## Hyccin (Hycc1), Mus musculus [Q6P9N1]

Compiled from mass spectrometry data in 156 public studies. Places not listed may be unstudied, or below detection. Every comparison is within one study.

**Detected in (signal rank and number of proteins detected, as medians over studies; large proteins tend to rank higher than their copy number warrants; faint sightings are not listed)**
- gonadal white adipocytes: #2300 of 7600 (1 study)
- bEnd.3 cells: #1900 of 5300 (2 studies, 1700 to 2100)
- subcutaneous adipose tissue: #2700 of 8700 (1 study)
- visceral adipose tissue: #2800 of 8700 (1 study)
- liver-recruited macrophages: #2100 of 4600 (1 study)
- C2C12 cells: #2600 of 7200 (1 study)
- brain endothelial cells: #2300 of 5200 (2 studies, 1900 to 2600)
- adipose tissue: #2500 of 6500 (1 study)
- splenic red pulp macrophages: #2600 of 6400 (1 study)
- spinal cord macrophages: #3000 of 8400 (1 study)
- heart left ventricle: #2400 of 5100 (2 studies, 2100 to 2700)
- liver sinusoidal endothelial cells: #2800 of 6500 (1 study)
- olfactory bulb: #2500 of 5200 (2 studies, 700 to 4400)
- thoracic aorta: #3200 of 7900 (1 study)
- testis: #3300 of 8400 (3 studies, 3000 to 5600)
- liver endothelial cells: #2400 of 4100 (1 study)
- right ventricle: #2600 of 4800 (2 studies, 2300 to 3000)
- B cells: #3000 of 6000 (3 studies, 1600 to 3500)
- preosteoclasts: #2900 of 5600 (1 study)
- cardiomyocytes: #3000 of 5800 (2 studies, 2700 to 3300)
- kidney glomerulus: #3700 of 8800 (1 study)
- T-cell blasts: #2600 of 4100 (1 study)
- primary neurons: #3900 of 9200 (1 study)
- subcutaneous white adipose tissue: #3500 of 6900 (2 studies, 3400 to 3500)
- Th17 cells: #3300 of 6000 (1 study)
- lung: #3400 of 6300 (9 studies, middle half 2900 to 3900)
- left ventricle: #2900 of 4800 (3 studies, 2300 to 3000)
- γδT17 cells: #3300 of 6100 (1 study)
- peritoneal macrophages: #3500 of 6800 (1 study)
- bone marrow-derived macrophages: #3400 of 6300 (6 studies, 2400 to 4000)
- natural killer cells: #2900 of 4600 (2 studies, 2900 to 3000)
- heart: #3100 of 4900 (13 studies, middle half 2600 to 3600)
- hippocampal neurons: #3800 of 7300 (2 studies, 3200 to 4300)
- diaphragm: #3500 of 6100 (1 study)
- T cells: #3800 of 7400 (1 study)
- cytotoxic T cells: #3700 of 6700 (4 studies, 3300 to 4200)
- liver: #3700 of 6400 (11 studies, middle half 3600 to 4200)
- spleen: #4300 of 8200 (6 studies, 2900 to 5000)
- fibroblasts: #3800 of 6400 (2 studies, 3300 to 4400)
- blood myeloid cells: #3700 of 6000 (1 study)
- brown adipose tissue: #3900 of 6600 (2 studies, 3400 to 4500)
- MutuDC cells: #3900 of 6400 (1 study)
- activated B cells: #4300 of 7800 (2 studies, 4100 to 4500)
- microglia: #4500 of 8500 (2 studies, 3800 to 5200)
- mast cells: #4000 of 6600 (1 study)
- NIH-3T3 cells: #3800 of 5800 (4 studies, 2800 to 4500)
- kidney tubules: #4000 of 6600 (1 study)
- striatum: #4700 of 8800 (1 study)
- tenocytes: #4000 of 6200 (1 study)
- mini-oocytes: #4000 of 6000 (1 study)
- embryonic fibroblasts: #4600 of 7700 (7 studies, 3400 to 5200)
- MH22a cells: #4200 of 6300 (1 study)
- blood progenitor cells: #4800 of 8300 (1 study)
- round spermatids: #4400 of 7000 (1 study)
- colon: #5200 of 9400 (2 studies, 5000 to 5400)
- CD8+ T cells: #4500 of 6800 (6 studies, 4000 to 5200)
- pelvis: #4300 of 6100 (1 study)
- CD4+ T cells: #4800 of 7400 (3 studies, 4300 to 5000)
- BV-2 cells: #5100 of 8100 (1 study)
- cerebral cortex: #5200 of 8600 (1 study)
- colon epithelial cells: #5000 of 7700 (1 study)
- brain: #5200 of 8600 (4 studies, 3500 to 5900)
- Th2 cells: #4800 of 7200 (2 studies, 4500 to 5100)
- hippocampus: #5000 of 7700 (3 studies, 4500 to 5100)
- cortical neurons: #4800 of 6900 (3 studies, 2500 to 5900)
- glomeruli: #5700 of 9700 (1 study)
- kidney: #5400 of 7900 (3 studies, 5000 to 6500)
- ovary: #5500 of 7900 (1 study)
- hepatoma cells: #5900 of 8600 (1 study)

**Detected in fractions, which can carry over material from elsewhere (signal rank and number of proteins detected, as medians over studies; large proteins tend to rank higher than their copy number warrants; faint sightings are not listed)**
- T-cell blasts, T-cell immunological synaptosomes: #490 of 3300 (1 study)
- T-cell blasts, exosomes: #720 of 3100 (1 study)
- bone marrow, membranes: #2300 of 8900 (1 study)

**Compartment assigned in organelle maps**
- plasma membrane: liver, E14TG2a cells
- endoplasmic reticulum-golgi intermediate compartment and cis-golgi (UniProt gives cytoplasm and cytosol): cortical neurons

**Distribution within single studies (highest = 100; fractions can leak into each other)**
- fractions of neural stem cells: nucleus 100, whole 45, cytosol 30
- fractions of 4T1 cells: small extracellular vesicles 100, motile vesicles 84, large extracellular vesicles 82, blebbisomes 55, down to 2800 g pellet 31

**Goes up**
- CD3/CD28 stimulation for 48 h vs not stimulated, Foxk1 knockout, in CD8+ T cells from wild-type mice: 1.6-fold (n=4)
- DSS colitis day 10 vs healthy, in decellularized extracellular matrix of colon from mice: 1.8-fold (n=5)
- DSS colitis day 80 vs healthy, in decellularized extracellular matrix of colon from mice: 1.8-fold (n=5)
- CYLD-deficient vs wild-type, day 3 of reprogramming, in mouse embryonic fibroblasts and early iPSC colonies during reprogramming with Yamanaka factors: 1.8-fold (n=3)
- AML1-ETO-driven vs MLL-AF9-driven leukemia, in leukemia stem cell-enriched GFP+Kit+ bone marrow cells from mice transplanted with LSK cells transduced with an oncogene: 2.1-fold (n=4)
- polypharmacy vs untreated control, in liver of aged male C57BL/6J mice: 1.6-fold (n=8)
- 32 °C vs 37 °C, both in 350 mOsm/l medium, in quiescent primary lung fibroblasts from mice, grown to confluence in culture: 1.6-fold (n=2)
- early diplotene vs late pachytene spermatocytes, in sorted male germ cells from mouse testis: 1.8-fold (n=3)

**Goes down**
- LPS + IL-4 stimulation vs naive, in primary B cells from mouse lymph nodes, activated in culture: 5.4-fold (n=3)
- activated vs naive, in primary B cells from mouse lymph nodes: 6.6-fold (n=3)
- LPS and IL-4 (24 h) vs naive, in CD19+ B cells sorted from lymph nodes of adult C57BL/6 mice: 1.7-fold (n=3)
- anti-CD40 + IL-4 (40 h) vs naive, in B cells purified from lymph nodes of adult C57BL/6 mice: 2-fold (n=3)
- anti-IgM + anti-CD40 + IL-4 (40 h) vs naive, in B cells purified from lymph nodes of adult C57BL/6 mice: 2-fold (n=3)
- anti-IgM + IL-4 (40 h) vs naive, in B cells purified from lymph nodes of adult C57BL/6 mice: 2.1-fold (n=3)
- medium from Atg7 knockout adipocytes vs medium from wild type adipocytes, both on high-fat diet, in medium conditioned for 24 h by gonadal white adipose tissue adipocytes from high-fat-diet-fed mice: 2.3-fold (n=4)
- heterozygous Chchd10 mutant knock-in vs wild type, in heart tissue of mice: 1.3-fold (n=4)
- Foxn1 overexpression vs GFP control, both in hypoxia, in cultured mouse keratinocytes co-cultured with dermal fibroblasts: 1.6-fold
- Neisseria OMVs (50 µg/mL, 24 h) vs PBS, in mouse macrophages in culture: 1.7-fold (n=3)
- Pkp2 conditional knockout vs control, in right ventricle of mice: 1.5-fold (n=5)
- round spermatids vs late diplotene spermatocytes, in sorted male germ cells from mouse testis: 2.6-fold (n=3)

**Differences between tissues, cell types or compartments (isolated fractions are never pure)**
- lung vs liver, ZT7, in Mus musculus nuclear extract: 1.7-fold higher (n=3)
- nucleus vs whole cell input, in mouse neural stem cells: 2.2-fold higher (n=4)
- nucleus vs cytosol, in mouse neural stem cells: 3.3-fold higher (n=4)
- TIS vs parental cell lysate, in Mus musculus T-cell blasts: 32-fold higher (n=3)
- exosomes vs parental cell lysate, in Mus musculus T-cell blasts: 26-fold higher (n=3)
- TIS vs parental cell lysate, in Mus musculus T-cell blasts: 55-fold higher (n=3)
- exosomes vs parental cell lysate, in Mus musculus T-cell blasts: 33-fold higher (n=3)

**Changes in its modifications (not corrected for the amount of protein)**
- S415 phosphorylation (Q6P9N1): quizartinib (24 h) vs untreated, in mouse Ba/F3 cells expressing FLT3-ITD with the insertion in the juxtamembrane domain: 2.1-fold higher (n=4)
- S453 phosphorylation (Q6P9N1): chronic insulin vs untreated, both insulin-stimulated, in mouse 3T3-L1 adipocytes differentiated in culture: 1.5-fold lower (n=4)
- S453 phosphorylation (Q6P9N1): TNF vs untreated, both insulin-stimulated, in mouse 3T3-L1 adipocytes differentiated in culture: 1.6-fold lower (n=4)
- S453 phosphorylation (Q6P9N1): antimycin A vs untreated, both insulin-stimulated, in mouse 3T3-L1 adipocytes differentiated in culture: 1.8-fold lower (n=4)
- S453 phosphorylation (Q6P9N1): TNF vs untreated, both unstimulated, in mouse 3T3-L1 adipocytes differentiated in culture: 1.8-fold lower (n=4)
- S453 phosphorylation (Q6P9N1): antimycin A vs untreated, both unstimulated, in mouse 3T3-L1 adipocytes differentiated in culture: 1.9-fold lower (n=4)
- S453 phosphorylation (Q6P9N1): JAK2 V617F vs wild-type JAK2, both untreated, in mouse Ba/F3 pro-B cells expressing JAK2: 1.9-fold lower (n=4)
- S453 phosphorylation (Q6P9N1): EPO vs untreated, wild-type JAK2, in mouse Ba/F3 pro-B cells expressing JAK2: 2-fold lower (n=4)
- S453 phosphorylation (Q6P9N1): ruxolitinib and EPO vs EPO alone, wild-type JAK2, in mouse Ba/F3 pro-B cells expressing JAK2: 2.3-fold higher (n=4)
- S465 phosphorylation (Q6P9N1): TNF vs untreated, both insulin-stimulated, in mouse 3T3-L1 adipocytes differentiated in culture: 2.7-fold lower (n=4)
- S485 phosphorylation (Q6P9N1): ruxolitinib and EPO vs EPO alone, wild-type JAK2, in mouse Ba/F3 pro-B cells expressing JAK2: 1.9-fold higher (n=4)